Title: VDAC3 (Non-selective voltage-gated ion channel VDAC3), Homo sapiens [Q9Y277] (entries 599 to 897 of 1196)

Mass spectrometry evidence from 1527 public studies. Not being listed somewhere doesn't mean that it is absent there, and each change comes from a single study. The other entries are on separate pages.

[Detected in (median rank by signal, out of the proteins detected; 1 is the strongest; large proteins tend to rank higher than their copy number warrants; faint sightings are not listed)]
urinary bladder	no. 770 of 3100 (2 studies, 560 to 970)
naive pluripotent stem cells	no. 910 of 4300 (1 study)
lymph node	no. 620 of 2000 (1 study)
AMO-1 cells	no. 880 of 3900 (2 studies, 730 to 1000)
ascending colon	no. 660 of 2300 (1 study)
HEK293T cells (Homo sapiens with Severe acute respiratory syndrome coronavirus 2)	no. 1000 of 5200 (1 study)
OE33 cells	no. 940 of 4600 (2 studies, 760 to 1100)
451Lu cells	no. 880 of 4000 (1 study)
H1944 cells	no. 720 of 2700 (1 study)
cancer-associated fibroblasts	no. 1100 of 6700 (2 studies, 670 to 1600)
visceral adipose tissue	no. 680 of 2400 (2 studies, 530 to 830)
pancreatic stellate cells	no. 920 of 4200 (1 study)
bone marrow plasma cells	no. 990 of 4900 (2 studies, 570 to 1400)
hCMEC/D3 cells	no. 1000 of 5500 (2 studies, 530 to 1600)
pluripotent stem cell-derived neurons	no. 900 of 4100 (1 study)
kidney	no. 790 of 3100 (8 studies, middle half 570 to 870)
AGS cells	no. 1000 of 5300 (3 studies, 930 to 1800)
skin fibroblasts	no. 910 of 4100 (9 studies, middle half 860 to 1300)
terminal ileum	no. 560 of 1500 (1 study)
testicular peritubular cells	no. 720 of 2600 (2 studies, 650 to 800)
stem cell-derived cardiomyocyte aggregates	no. 900 of 4000 (1 study)
RPE1 cells	no. 790 of 3000 (5 studies, 480 to 1000)
MCF7-TR cells	no. 510 of 1300 (1 study)
SU.86.86 cells	no. 1300 of 7900 (1 study)
H1688 cells	no. 670 of 2200 (1 study)
synovial membrane	no. 1200 of 7000 (1 study)
A-498 cells	no. 1100 of 5300 (2 studies, 660 to 1400)
subcutaneous adipose tissue	no. 910 of 3900 (3 studies, 680 to 960)
seminal vesicle	no. 620 of 1800 (1 study)
HFFF-TERT fibroblasts	no. 1200 of 6900 (2 studies)
Panc 10.05 cells	no. 1100 of 5500 (1 study)
143B cells	no. 980 of 4500 (1 study)
sputum	no. 690 of 2200 (2 studies, 460 to 920)
HFFF2 cells	no. 1200 of 6700 (1 study)
mitral valve	no. 800 of 3000 (1 study)
COR-L24 cells	no. 1400 of 8500 (1 study)
colon	no. 970 of 4300 (8 studies, middle half 590 to 1200)
adrenal gland	no. 1200 of 6300 (3 studies, 320 to 1300)
CFPAC-1 cells	no. 690 of 2200 (2 studies, 660 to 720)
thyroid gland	no. 930 of 4000 (3 studies, 740 to 1000)
meningioma	no. 590 of 1600 (2 studies, 530 to 660)
feces	no. 370 of 610 (1 study)
blood neutrophils	no. 870 of 3500 (10 studies, middle half 580 to 1000)
monocytes	no. 800 of 2900 (4 studies, 180 to 2100)
HFFF-TERT fibroblasts (Homo sapiens with human cytomegalovirus)	no. 1100 of 5800 (1 study)
2102Ep cells	no. 840 of 3200 (1 study)
naive B cells	no. 860 of 3300 (2 studies, 830 to 890)
proximal colon	no. 590 of 1600 (1 study)
HCCLM3 cells	no. 1100 of 5800 (1 study)
skin	no. 880 of 3400 (10 studies, middle half 710 to 1100)
HUVEC-CS cells	no. 1200 of 5900 (1 study)
pancreatic stroma	no. 1100 of 5300 (1 study)
NCI-H838 cells	no. 840 of 3100 (1 study)
distal colon	no. 600 of 1600 (1 study)
nasal mucosa	no. 950 of 4000 (1 study)
patient-derived glioblastoma cells	no. 970 of 4100 (1 study)
MKN cells	no. 720 of 2200 (1 study)
pancreatic islets	no. 1000 of 4700 (3 studies, 460 to 1500)
WPMY-1 cells	no. 850 of 3100 (1 study)
AC16 cells (Homo sapiens with Severe acute respiratory syndrome coronavirus 2)	no. 1000 of 4400 (1 study)
SNU-C5 cells	no. 1400 of 8000 (1 study)
macrophages	no. 920 of 3600 (2 studies, 300 to 1500)
NCI-H292 cells	no. 1200 of 6000 (1 study)
lymphoblastoid cells	no. 920 of 3600 (2 studies, 500 to 1300)
bone marrow mesenchymal progenitor cells	no. 900 of 3500 (1 study)
SK-MEL-239 cells	no. 1100 of 4700 (1 study)
breast tumor	no. 990 of 4100 (7 studies, 310 to 2300)
lung	no. 900 of 3400 (9 studies, middle half 550 to 1200)
UPMM3 cells	no. 880 of 3200 (1 study)
endometrial stromal cells	no. 560 of 1300 (1 study)
SK-N-BE(2)-C cells	no. 1100 of 4700 (1 study)
RERF-LC-KJ cells	no. 890 of 3300 (1 study)
brainstem organoids	no. 860 of 3000 (1 study)
podocytes	no. 850 of 2900 (1 study)
MCF-7 cells	no. 1100 of 4400 (32 studies, middle half 680 to 1300)
thymus	no. 880 of 3100 (1 study)
iPS cells	no. 920 of 3400 (5 studies, 320 to 1000)
MRC-5 cells	no. 1100 of 4700 (2 studies, 560 to 1600)
urothelial cells (Homo sapiens with BK polyomavirus)	no. 1400 of 7500 (1 study)
embryonic stem cells	no. 1300 of 7100 (6 studies, 730 to 2700)
HCC38 cells	no. 500 of 960 (1 study)
K029A cells	no. 1300 of 6600 (1 study)
urothelial cells	no. 1400 of 7500 (1 study)
triple-negative breast cancer cells	no. 770 of 2300 (1 study)
JeKo-1 cells	no. 1200 of 5500 (1 study)
MCF7 and T47D cells	no. 1400 of 7400 (1 study)
pancreatic ductal adenocarcinoma cells	no. 620 of 1400 (1 study)
UPMM2 cells	no. 900 of 3000 (1 study)
SiHa cells (Homo sapiens with Human papillomavirus type 16)	no. 1000 of 3900 (1 study)
mesangial cells	no. 1400 of 6800 (1 study)
MO3.13 cells	no. 710 of 1800 (4 studies, 300 to 960)
Caki-1 cells	no. 880 of 2800 (2 studies, 800 to 950)
medulla oblongata	no. 900 of 2900 (1 study)
urothelial tumoroids	no. 1000 of 3800 (1 study)
urothelial tumor cells	no. 1000 of 3700 (1 study)
lung airway cells	no. 650 of 1500 (1 study)
aortic smooth muscle cells	no. 1200 of 5300 (1 study)
bone marrow stromal stem cells	no. 1000 of 3700 (1 study)
hematopoietic stem cells	no. 1000 of 3500 (1 study)
umbilical cord blood	no. 800 of 2200 (1 study)
BE(2)-C cells	no. 1300 of 5400 (2 studies, 490 to 2000)
renal proximal tubular epithelial cells	no. 1500 of 7500 (1 study)
renal proximal tubular epithelial cells (Homo sapiens with BK polyomavirus)	no. 1500 of 7500 (1 study)
bronchial epithelial cells (Homo sapiens with Severe acute respiratory syndrome-related coronavirus)	no. 1300 of 5400 (1 study)
H1975 cells	no. 950 of 3000 (1 study)
EA.hy926 cells	no. 1500 of 7900 (2 studies, 1400 to 1700)
circulating osteoprogenitor cells	no. 930 of 2900 (1 study)
Ramos cells	no. 1200 of 4500 (5 studies, 540 to 2100)
MDA-MB-435 cells	no. 780 of 2000 (1 study)
mural thrombus	no. 730 of 1700 (1 study)
pleura	no. 1300 of 5500 (1 study)
ileum	no. 1100 of 3500 (1 study)
HCT-15 cells	no. 1400 of 5900 (2 studies, 470 to 2200)
C1R cells	no. 840 of 2200 (1 study)
intervertebral disc (Homo sapiens with Mycobacterium tuberculosis)	no. 660 of 1400 (1 study)
HPDE cells	no. 900 of 2500 (1 study)
bronchial epithelial cells (Homo sapiens with Severe acute respiratory syndrome coronavirus 2)	no. 1300 of 5400 (1 study)
HLE-B3 cells	no. 1200 of 4600 (1 study)
pancreatic neuroendocrine neoplasm	no. 1500 of 7000 (1 study)
myoblasts (Homo sapiens with Zika virus)	no. 1000 of 3300 (1 study)
RC-K8 cells	no. 1600 of 7800 (1 study)
aortic endothelial cells	no. 1400 of 6100 (2 studies, 710 to 2200)
neutrophils	no. 1000 of 2900 (5 studies, 700 to 1400)
mesenchymal stem cells	no. 1300 of 5100 (4 studies, 310 to 2700)
pelvis bone marrow	no. 1400 of 5500 (1 study)
SK-N-SH cells (Homo sapiens with Severe acute respiratory syndrome coronavirus 2)	no. 1300 of 4600 (1 study)
hepatocyte-like cells	no. 1100 of 3300 (1 study)
MRC-5 cells (Homo sapiens with Simian adenovirus Y25 with Severe acute respiratory syndrome coronavirus 2)	no. 1500 of 5900 (1 study)
stem cell-derived islets	no. 1300 of 4700 (1 study)
SNU-423 cells	no. 1500 of 6600 (1 study)
myoblasts	no. 1100 of 3400 (1 study)
stratum corneum	no. 1100 of 3500 (1 study)
myotubes	no. 960 of 2500 (3 studies, 680 to 1400)
HD-MB03 cells	no. 1300 of 4300 (2 studies, 1200 to 1300)
reticulocytes	no. 660 of 1200 (1 study)
colon submucosa/wall	no. 1100 of 3000 (1 study)
BxPC-3 cells	no. 1100 of 3300 (3 studies, 960 to 1100)
BJ fibroblasts	no. 960 of 2500 (1 study)
bronchial epithelial cells	no. 1200 of 3700 (3 studies, 200 to 1400)
ChiPS4 cells	no. 1200 of 3900 (1 study)
skull	no. 1300 of 4200 (2 studies, 720 to 1800)
foreskin fibroblasts	no. 1100 of 3000 (3 studies, 610 to 2300)
ovarian carcinoma	no. 1300 of 4400 (1 study)
RPTEC/TERT1 cells	no. 1100 of 3300 (2 studies, 1000 to 1200)
HK-2 cells (Homo sapiens with Severe acute respiratory syndrome coronavirus 2)	no. 1300 of 4300 (1 study)
epiretinal membrane	no. 670 of 1200 (1 study)
amnion	no. 910 of 2100 (1 study)
melanoma tumor	no. 1000 of 2700 (1 study)
dental pulp stem cells	no. 1300 of 4400 (1 study)
colon organoids	no. 1200 of 3300 (3 studies, 700 to 1400)
iPSC-derived neural stem cells (Homo sapiens with Zika virus)	no. 790 of 1500 (1 study)
exocrine pancreas parenchyma	no. 1600 of 5900 (1 study)
HMEC-1 cells	no. 1200 of 3300 (1 study)
bladder cancer cell lines	no. 1400 of 4900 (1 study)
786-O cells	no. 840 of 1600 (1 study)
lens	no. 660 of 980 (1 study)
cortical plate	no. 1100 of 2600 (1 study)
pancreatic cancer cell lines	no. 1300 of 3500 (1 study)
cultured breast cell line	no. 1800 of 6900 (1 study)
epidermis of skin equivalent	no. 1300 of 3700 (1 study)
BJ-5ta cells	no. 1700 of 6400 (1 study)
gingival crevicular fluid (Homo sapiens with microbial community)	no. 1100 of 2500 (1 study)
embryoid bodies	no. 1800 of 7200 (1 study)
iPSC-derived neural stem cells	no. 840 of 1500 (1 study)
prostate	no. 1100 of 2500 (3 studies, 740 to 2800)
sensorimotor cortex	no. 1200 of 3200 (1 study)
Panc-1 cells	no. 1800 of 6600 (5 studies, 980 to 2800)
small airway	no. 1100 of 2600 (1 study)
chorionic villi	no. 750 of 1100 (2 studies, 530 to 960)
GSC456 glioblastoma stem cells	no. 1900 of 7000 (1 study)
hepatic progenitor cells	no. 1300 of 3400 (1 study)
cancer cell lines	no. 1900 of 6900 (2 studies, 1300 to 2500)
iPSC-derived neural stem cells (Homo sapiens with Dengue virus)	no. 880 of 1500 (1 study)
choroid plexus organoids	no. 1800 of 6300 (1 study)
middle temporal gyrus	no. 1300 of 3200 (1 study)
bile	no. 1000 of 2000 (2 studies, 840 to 1300)
cartilage chondrocytes	no. 1300 of 3100 (1 study)
maternal-fetal contact region	no. 820 of 1200 (1 study)
Expi293F cells	no. 1400 of 3400 (1 study)
coronary artery smooth muscle cells	no. 1400 of 3600 (2 studies, 1100 to 1800)
tonsil	no. 1400 of 3600 (2 studies, 620 to 2200)
gingiva	no. 910 of 1400 (1 study)
oral squamous cell carcinoma	no. 1600 of 4600 (1 study)
H292 cells	no. 1000 of 1700 (1 study)
tumor	no. 2000 of 6200 (1 study)
ABC-1 cells	no. 1400 of 3300 (1 study)
intervertebral disc	no. 940 of 1400 (1 study)
meninges	no. 1300 of 2800 (2 studies, 870 to 1800)
1BR3-hTERT cells	no. 2200 of 7400 (1 study)
kidney tubulointerstitium	no. 2100 of 6800 (1 study)
honeycomb cyst airway	no. 1500 of 3500 (1 study)
OCI-Ly1 cells	no. 2300 of 7900 (1 study)
EBC-1 cells	no. 1800 of 5000 (2 studies, 1200 to 2500)
QH cells	no. 1600 of 3500 (1 study)
1321N1 cells	no. 2700 of 11000 (1 study)
HGEK-16 gingival keratinocytes (Homo sapiens with Aggregatibacter aphrophilus with Aggregatibacter actinomycetemcomitans)	no. 1500 of 3300 (1 study)
HGEK-16 gingival keratinocytes (Homo sapiens with Aggregatibacter aphrophilus)	no. 1500 of 3300 (1 study)
SU-DIPGXIII cells	no. 1400 of 2600 (1 study)
kidney tubules	no. 1900 of 5000 (1 study)
HGEK-16 gingival keratinocytes	no. 1500 of 3100 (1 study)
decidua	no. 1200 of 1900 (1 study)
fibroblasts (Homo sapiens with Murine respirovirus)	no. 2300 of 7300 (1 study)
glioblastoma tumor	no. 1500 of 3100 (1 study)
WM-266-4 cells	no. 1400 of 2500 (1 study)
placental villi	no. 1600 of 3200 (1 study)
HGEK-16 gingival keratinocytes (Homo sapiens with Aggregatibacter actinomycetemcomitans)	no. 1600 of 3300 (1 study)
LN-18 cells	no. 1300 of 2300 (1 study)
placental villi (Homo sapiens with Zika virus)	no. 1600 of 3200 (1 study)
TT cells	no. 2600 of 8100 (1 study)
trigeminal ganglion	no. 1400 of 2300 (1 study)
HFF-1 cells (Homo sapiens with Monkeypox virus)	no. 1700 of 3000 (1 study)
T2 cells	no. 2100 of 4700 (1 study)
esophageal epithelium	no. 1600 of 2500 (1 study)
Purkinje cells	no. 1800 of 3400 (1 study)
fibroblastic foci	no. 1600 of 2700 (1 study)
SW480 and SW620 cells	no. 2000 of 3700 (1 study)
MD55A3 cells	no. 2800 of 7700 (1 study)
B cells	no. 2100 of 4400 (2 studies, 700 to 3600)
epithelial cells	no. 1700 of 2900 (1 study)
skull bone marrow	no. 2200 of 4300 (1 study)
ventricular zone	no. 1700 of 2600 (1 study)
H1792 cells	no. 1800 of 2900 (1 study)
Burkitt lymphoma tumor	no. 2400 of 4900 (1 study)
HFF cells infected with parasites (Toxoplasma gondii with Homo sapiens)	no. 2200 of 4000 (1 study)
NBL-S cells	no. 2200 of 3900 (1 study)
melanoma	no. 3000 of 7300 (3 studies, 1300 to 3400)
A431/CCKBR cells	no. 2200 of 3500 (1 study)
colorectal adenoma	no. 2800 of 5200 (2 studies, 2700 to 2800)
LM2 cells	no. 3500 of 7400 (1 study)
monocyte-derived mature dendritic cells (Homo sapiens with Human alphaherpesvirus 2)	no. 2600 of 3900 (1 study)
monocyte-derived mature dendritic cells (Homo sapiens with Human alphaherpesvirus 1)	no. 2600 of 3900 (1 study)
H9 embryonic stem cells	no. 2900 of 4600 (1 study)
lymphoma cell lines	no. 5500 of 9100 (1 study)

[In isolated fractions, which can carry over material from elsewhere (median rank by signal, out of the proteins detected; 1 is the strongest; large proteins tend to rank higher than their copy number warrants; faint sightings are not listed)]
angular gyrus, sarkosyl-insoluble fraction	no. 21 of 7500 (1 study)
P493-6 cells, membranes	no. 15 of 2700 (1 study)
brain, sarkosyl-insoluble fraction	no. 30 of 2500 (1 study)
U2OS cells, mitochondrial membranes	no. 37 of 3600 (1 study)
SHEP21N cells, membranes	no. 43 of 3200 (1 study)
middle frontal gyrus, membranes	no. 39 of 1700 (1 study)
dermal fibroblasts, extracellular matrix	no. 36 of 1400 (1 study)
MDA-MB-231 cells, cell surface	no. 22 of 450 (1 study)
U2OS cells, mitochondria-enriched membranes	no. 66 of 3900 (1 study)
skin, amyloid fibril extract	no. 48 of 1900 (1 study)
K562 cells, SMA-resistant membranes	no. 31 of 710 (1 study)
NCCIT cells, membranes	no. 72 of 3400 (1 study)
HEK293T cells, mitochondria	no. 67 of 2800 (3 studies, 13 to 110)
foreskin fibroblasts, nucleus	no. 85 of 4500 (1 study)
induced pluripotent stem cells, mitochondria-enriched membranes	no. 75 of 3300 (1 study)
glioblastoma cells, mitochondria-associated membranes	no. 120 of 7500 (1 study)
K562 cells, mitochondria insoluble fraction	no. 72 of 2700 (1 study)
HAP1 cells, mitochondria	no. 74 of 2700 (1 study)
iPSC-derived cardiac fibroblast matrix, decellularized extracellular matrix	no. 120 of 5700 (1 study)
HL-60 cells, SMA-resistant membranes	no. 62 of 1400 (1 study)
lung, insoluble fraction	no. 64 of 1400 (1 study)
KG-1a cells, SMA-resistant membranes	no. 90 of 2700 (1 study)
cerebral cortex, insoluble fraction	no. 63 of 1200 (1 study)
metastatic melanoma tissue, extracellular vesicles	no. 140 of 6000 (1 study)
U2OS cells, mitochondria	no. 84 of 2100 (1 study)
brain white matter, myelin	no. 130 of 4600 (1 study)
K562 cells, mitochondria	no. 110 of 3100 (1 study)
NCI-H358 tumoroids, extracellular matrix extract	no. 98 of 2500 (1 study)
SH-SY5Y cells, extracellular neuromelanin-like granules	no. 85 of 1900 (1 study)
lung adenocarcinoma cell lines, membranes	no. 93 of 2200 (1 study)
neuroblastoma xenograft, plasma membrane	no. 130 of 4300 (1 study)
rhabdomyosarcoma cells, membranes	no. 140 of 4500 (1 study)
cerebral cortex, sarkosyl-insoluble fraction	no. 88 of 1800 (1 study)
angular gyrus, Sarkosyl-soluble fraction	no. 140 of 4000 (1 study)
fetal cortex cerebroids, insoluble extracellular matrix fraction	no. 110 of 2500 (1 study)
cerebral cortex, synaptoneurosomes	no. 170 of 5400 (1 study)
BV-173 cells, cell surface	no. 120 of 2500 (1 study)
MOLM-13 cells, mitochondria	no. 120 of 2100 (1 study)
HEK293T cells, lysosomes	no. 140 of 2700 (1 study)
skeletal muscle, mitochondria-enriched fraction	no. 91 of 1100 (1 study)
umbilical vein endothelial cells, mitochondria	no. 150 of 2900 (1 study)
HCT116 cells, mitochondria	no. 120 of 1900 (2 studies, 19 to 220)
HEK293 cells, mitochondria	no. 150 of 2900 (7 studies, 95 to 470)
K562 cells, mitochondria soluble fraction	no. 140 of 2200 (1 study)
fetal cortex cerebroids, soluble ECM fraction	no. 160 of 2800 (1 study)
Kelly cells, plasma membrane	no. 180 of 3400 (1 study)
substantia nigra pars compacta, neuromelanin granules	no. 110 of 1200 (1 study)
kidney tubulointerstitium, cellular fraction	no. 150 of 2000 (1 study)
myeloma cell lines, cell surface	no. 99 of 850 (1 study)
engineered vascular tissue, ECM-enriched extract (guanidine)	no. 300 of 7800 (1 study)
HEK293F cells, microsomes	no. 200 of 3500 (1 study)
HEK293F cells, nucleus	no. 250 of 5100 (1 study)
16HBE14o- cells, microvesicles	no. 220 of 3800 (1 study)
SK-N-AS cells, plasma membrane	no. 240 of 4400 (1 study)
CD138+ myeloma plasma cells, cell surface	no. 67 of 330 (1 study)
IMR-5 cells, plasma membrane	no. 250 of 4500 (1 study)
cerebral cortex, microvessels	no. 300 of 6100 (1 study)
kidney organoids, extracellular matrix	no. 230 of 3500 (1 study)
DOK cells, migrasomes	no. 190 of 2300 (1 study)
IMR-90 cells, insoluble fraction	no. 340 of 7300 (1 study)
substantia nigra, neuromelanin granules	no. 170 of 1800 (1 study)
MM.1S cells, cell surface	no. 220 of 2900 (1 study)
lung fibroblasts, extracellular matrix	no. 120 of 850 (1 study)
HCT116 cells, membranes	no. 230 of 3100 (2 studies, 210 to 250)
RS4;11 cells, cell surface	no. 220 of 2600 (1 study)
IMR-90 cells, lysosomes	no. 160 of 1300 (1 study)